== FOXJ3 (Forkhead box protein J3) in Homo sapiens [Q9UPW0] ==

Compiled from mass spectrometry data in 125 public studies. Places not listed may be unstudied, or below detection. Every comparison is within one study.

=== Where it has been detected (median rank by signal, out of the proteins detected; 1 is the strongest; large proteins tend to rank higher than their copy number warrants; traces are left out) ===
• head and neck squamous cell carcinoma tumor	rank 2200 of 9200 (1 study)
• HEL cells	rank 2300 of 5500 (1 study)
• IMR-90 cells	rank 2900 of 8500 (1 study)
• MD55A3 cells	rank 3000 of 7700 (1 study)
• BeWo b30 cells	rank 2200 of 4000 (1 study)
• EBC-1 cells	rank 3000 of 7100 (1 study)
• 143B cells	rank 2400 of 4500 (1 study)
• AML cells	rank 2800 of 6000 (1 study)
• SEM cells	rank 3500 of 8100 (1 study)
• THP-1 cells	rank 3200 of 6100 (5 studies, 3000 to 4900)
• HEK293 Flp-In cells	rank 3800 of 8400 (1 study)
• RD cells	rank 3700 of 7700 (2 studies, 2900 to 4500)
• THP-1 macrophages	rank 3100 of 5500 (3 studies, 2200 to 3500)
• RS4;11 cells	rank 3200 of 5800 (1 study)
• HEL92.1.7 cells	rank 3300 of 5800 (1 study)
• RKO cells	rank 3600 of 7000 (1 study)
• T-ALL cells	rank 3800 of 7500 (1 study)
• Ewing sarcoma cells	rank 3900 of 7300 (1 study)
• UT-7 cells	rank 3500 of 5900 (1 study)
• SET-2 cells	rank 3500 of 5900 (1 study)
• MV4-11 cells	rank 4100 of 7400 (3 studies, 3200 to 4200)
• KM12SM cells	rank 4000 of 6700 (1 study)
• MEG-01 cells	rank 4200 of 7300 (2 studies, 4000 to 4300)
• Kasumi-1 cells	rank 3800 of 5900 (1 study)
• BLM cells	rank 4300 of 7700 (1 study)
• SH-SY5Y cells	rank 4800 of 9400 (3 studies, 4800 to 6000)
• K562 cells	rank 4200 of 7100 (7 studies, 2200 to 5700)
• Jurkat cells	rank 4300 of 7500 (7 studies, 2600 to 4900)
• A375 cells	rank 4400 of 7900 (2 studies, 2600 to 6200)
• SNU-423 cells	rank 4100 of 6600 (1 study)
• colon cancer cells	rank 3900 of 6100 (1 study)
• SK-N-BE(2) cells	rank 4400 of 7600 (1 study)
• Ramos cells	rank 4200 of 6800 (1 study)
• SK-MEL-2 cells	rank 4100 of 6600 (1 study)
• EOL-1 cells	rank 3900 of 5900 (1 study)
• colon organoids	rank 4400 of 7500 (1 study)
• ME-1 cells	rank 3900 of 5800 (1 study)
• KM12C cells	rank 4300 of 6800 (1 study)
• SK-MEL-147 cells	rank 4600 of 8000 (1 study)
• LPS141 cells	rank 4200 of 6600 (1 study)
• lymphoma cell lines	rank 5000 of 9100 (1 study)
• MDA-MB-468 cells	rank 5500 of 11000 (1 study)
• U-937 cells	rank 4300 of 6500 (2 studies, 3900 to 4600)
• LX-2 cells	rank 4500 of 7300 (2 studies, 4300 to 4700)
• HEK293 cells	rank 4800 of 8200 (7 studies, 1900 to 5500)
• peripheral blood mononuclear cells	rank 4300 of 6600 (1 study)
• MDA-MB-231 cells	rank 5100 of 9300 (3 studies, 3500 to 5400)
• HT-29 cells	rank 5200 of 9400 (2 studies, 3800 to 6600)
• KG-1 cells	rank 4100 of 6000 (1 study)
• 293T cells (Homo sapiens with Severe acute respiratory syndrome coronavirus 2)	rank 4700 of 7600 (1 study)
• KG-1a cells	rank 4100 of 6000 (1 study)
• Hep3B2.1-7 cells	rank 4400 of 6600 (1 study)
• OCI-AML2 cells	rank 4200 of 6100 (1 study)
• OVCAR-3 cells	rank 5100 of 8700 (2 studies, 4700 to 5500)
• Flp-In T-REx 293 cells	rank 5000 of 8300 (1 study)
• HCT116 cells	rank 5000 of 8300 (5 studies, 4600 to 6200)
• PANC-1 cells	rank 5100 of 8500 (2 studies, 4600 to 5600)
• 293T cells	rank 4800 of 7600 (1 study)
• SW480 cells	rank 4600 of 6900 (1 study)
• Huh7 cells (Homo sapiens with Severe acute respiratory syndrome coronavirus 2)	rank 4900 of 7600 (1 study)
• SW1463 cells	rank 5200 of 8600 (1 study)
• Huh7 cells	rank 5000 of 7600 (3 studies, 4900 to 6400)
• HepG2 cells	rank 5200 of 8400 (2 studies, 4200 to 6200)
• HAP1 cells	rank 4900 of 7100 (3 studies, 4800 to 6100)
• hESC-derived organoids	rank 4900 of 7200 (1 study)
• HEK293T cells	rank 5400 of 8600 (5 studies, 2200 to 6300)
• melanoma cells	rank 5100 of 7400 (1 study)
• HMy2.C1R cells	rank 5200 of 7700 (1 study)
• DLD-1 cells	rank 5700 of 9300 (2 studies, 5200 to 6300)
• NALM-6 cells	rank 5400 of 8100 (1 study)
• NCI-H2030 cells	rank 5300 of 7900 (1 study)
• COR-L24 cells	rank 5500 of 8500 (1 study)
• NCI-H1975 cells	rank 5400 of 7900 (1 study)
• LP-1 cells	rank 5400 of 8100 (1 study)
• ovarian tumor	rank 5700 of 8900 (1 study)
• RC-K8 cells	rank 5400 of 7800 (1 study)
• A431 cells	rank 5400 of 8000 (2 studies, 5300 to 5600)
• TT cells	rank 5500 of 8100 (1 study)
• KYSE-270 cells	rank 5600 of 8300 (1 study)
• U2OS cells	rank 5800 of 8800 (2 studies, 5000 to 6700)
• prostate cancer cells	rank 6100 of 9600 (1 study)
• NCI-H660 cells	rank 6100 of 9500 (1 study)
• induced pluripotent stem cells	rank 6200 of 9600 (3 studies, 4800 to 6500)
• iPSC-derived cardiomyocytes	rank 6600 of 11000 (1 study)
• Mast97 cells	rank 5900 of 8700 (1 study)
• Merkel cell carcinoma xenograft tumor (Homo sapiens with Mus musculus)	rank 6600 of 11000 (1 study)
• PC-3 cells	rank 6100 of 9000 (1 study)
• SK-MEL-28 cells	rank 6700 of 11000 (1 study)
• PSN1 cells	rank 6200 of 8900 (1 study)
• embryoid bodies	rank 6400 of 9500 (1 study)
• T-REx-293 cells	rank 6200 of 8900 (1 study)

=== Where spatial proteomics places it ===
• nucleus	NCI-H1568 cells, NCI-H1975 cells, NCI-H2009 cells, HEK293 cells

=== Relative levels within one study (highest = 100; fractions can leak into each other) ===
• haematopoietic and lymphoid cancer cell lines 100, prostate cancer cell lines 69, large intestine cancer cell lines 68, esophagus cancer cell lines 61, down to biliary tract cancer cell lines 22
• HCC38 cells 100, SUM149PT cells 92, CAL-51 cells 73, MCF7 cells 71, down to T47D cells 57
• THP-1 cells 100, MV4-11 cells 89, RS4;11 cells 83, HEL92.1.7 cells 77, down to MM6 cells 27
• Jurkat cells 100, SK-N-AS cells 62, CAL-33 cells 52, HEK293T cells 48
• HCT116 cells 100, RPE1 cells 57, HEK293T cells 57, U2OS cells 28
• fractions of neural stem cells: nucleus 100, whole 32, cytosol 19

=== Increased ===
• human HEK293T cells; NDUFB10 knockout vs wild type: 1.6x (n=3)
• human induced pluripotent stem cells 201B7 vs human dermal fibroblasts HDF1388 in culture; iPSC 201B7 vs parental dermal fibroblasts: 2x (n=3)
• early-stage non-small cell lung cancer tumours; large cell neuroendocrine carcinoma vs adenocarcinoma: 1.5x (n=10)

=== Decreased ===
• human 1BR3-hTERT immortalized fibroblasts; 6 Gy irradiation (48 h) vs untreated, in PBRM1 knockout cells: 1.6x (n=2)
• FACS-sorted erythroid cells from in vitro differentiation of human CD34+ hematopoietic stem and progenitor cells; orthochromatic stage vs polychromatophilic stage: 2.6x (n=4)
• human HCC827 lung adenocarcinoma cells; gefitinib-resistant HCC827/GR vs parental HCC827: 1.6x (n=3)
• human HL-60 acute myeloid leukemia cells; venetoclax-azacitidine resistant subline vs parental: 1.6x (n=4)
• proliferative early-passage human IMR90 lung fibroblasts; Inflachromene (5 days) vs untreated: 1.8x (n=3)
• human iPSC-derived cells carrying doxycycline-inducible NGN2, cultured feeder-free; day 14 of neuronal induction vs undifferentiated iPSCs: quantified only in iPSC (n=3)
• human induced pluripotent stem cells differentiated into keratinocytes in culture; day 17 of differentiation vs day 0: 1.6x (n=5)
• human KOLF2.1J iPSCs differentiated into neurons in culture; day 7 of neuronal differentiation vs undifferentiated iPSCs: 5.5x (n=5)
• human KOLF2.1J iPSCs differentiated into neurons in culture; day 21 of neuronal differentiation vs undifferentiated iPSCs: quantified only in day 0 (n=5)
• human KOLF2.1J iPSCs differentiated into neurons in culture; day 28 of neuronal differentiation vs undifferentiated iPSCs: quantified only in day 0 (n=5)
• human Ff-I01 iPSCs differentiated into hepatocyte-like cells in 2D culture; day 11 of differentiation vs day 0 iPSCs: 1.6x (n=3)
• human Ff-I01 iPSCs differentiated into hepatocyte-like cells in 2D culture; day 13 of differentiation vs day 0 iPSCs: 3x (n=3)
• human Ff-I01 iPSCs differentiated into hepatocyte-like cells in 2D culture; day 21 of differentiation vs day 0 iPSCs: 3x (n=3)
• human MDA-MB-231 breast cancer cells; palbociclib (7 days) vs DMSO, in serum-containing medium: 1.8x (n=2)
• human MDA-MB-231 breast cancer cells; palbociclib (7 days) vs DMSO, serum-free medium for the last 24 h: 1.7x (n=3)
• human high-grade serous ovarian cancer cells; MEK inhibitor (72 h) vs DMSO: quantified only in DMSO (n=3)
• human pancreatic ductal adenocarcinoma cells; sotorasib (3 days) vs DMSO: 1.5x (n=3)
• human pancreatic ductal adenocarcinoma cells; sotorasib (5 days) vs DMSO: 2x (n=3)
• PMA-differentiated human THP-1 macrophages; MVA infection (12 h) vs mock-infected (12 h): 1.4x (n=2)
• PMA-differentiated human THP-1 macrophages; MVA infection with cytosine arabinoside (12 h) vs mock-infected (12 h): 1.3x (n=2)
• PMA-differentiated human THP-1 macrophages vs human THP-1 cells; PMA-differentiated M0 macrophages vs undifferentiated THP-1 monocytes: 2.2x (n=3)

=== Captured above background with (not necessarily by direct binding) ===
• RNA pull-downs from nuclear extract of human cultured cells; AMANZI G RNA pull-down vs sense control RNA pull-down: quantified only in AMANZI G (n=3)
• streptavidin pull-downs of biotinylated proteins from human HEK293T cells expressing BioID-Myc constructs; BioID-Myc-EYA4 pull-down vs BioID-Myc alone: 3.3x (n=4)
• streptavidin pull-downs of biotinylated proteins from human HEK293T cells expressing miniTurbo fusions; MAFG miniTurbo pull-down (DMSO) vs NLS-miniTurbo control: quantified only in MAFG DMSO (n=2)
• probe-labelled proteins enriched by NeutrAvidin pull-down from human Jurkat cells; probe XO44 (2 µM, 1 h) vs DMSO: 4x (n=3)
• neutravidin pull-downs of biotinylated proteins from human NB4 cells expressing BirA ligase; C/EBPα p42-BirA vs BirA alone: 5.3x (n=8)
• neutravidin pull-downs of biotinylated proteins from human NB4 cells expressing BirA ligase; C/EBPα p30-BirA vs BirA alone: 3.5x (n=4)

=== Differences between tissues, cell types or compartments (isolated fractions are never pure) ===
• human neural stem cells; nucleus vs whole cell input: 2.7x higher (n=4)
• human neural stem cells; nucleus vs cytosol: 5x higher (n=4)
• Homo sapiens; RKO cells vs iPSCs: 2.1x higher (n=3)

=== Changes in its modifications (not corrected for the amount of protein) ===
• S199 phosphorylation (Q9UPW0): human ML-1 cells; 10% serum (10 min) vs untreated: 1.6x lower (n=4)
• S221 phosphorylation (Q9UPW0): human RPE-1 retinal pigment epithelial cells; DYRK1A(WT)-SFB overexpression vs parental: 1.4x lower (n=4)
• S221 phosphorylation (Q9UPW0): human RPE-1 retinal pigment epithelial cells; kinase-dead DYRK1A(K188R)-SFB vs wild-type DYRK1A-SFB overexpression: 1.3x higher (n=4)
• S223 phosphorylation (Q9UPW0): human BL-2 Burkitt lymphoma cells; 30 min anti-IgM stimulation vs unstimulated, both with DMSO solvent: 1.4x lower (n=2)
• S223 phosphorylation (Q9UPW0): human RPE-1 retinal pigment epithelial cells; DYRK1A(WT)-SFB overexpression vs parental: 1.6x lower (n=4)
• S223 phosphorylation (Q9UPW0): human RPE-1 retinal pigment epithelial cells; kinase-dead DYRK1A(K188R)-SFB vs wild-type DYRK1A-SFB overexpression: 1.4x higher (n=4)
• S223 phosphorylation (Q9UPW0): differentiated human SGBS adipocytes at day 12; 2 µM rosiglitazone vs solvent control: quantified only in rosiglitazone (n=4)
• S489 phosphorylation (Q9UPW0): human HaCaT cells; 10% serum (10 min) vs untreated: 6.8x higher (n=4)
• Y181 phosphorylation (Q9UPW0): human DLD-1 cells; 10% serum (10 min) vs untreated: 4.3x lower (n=4)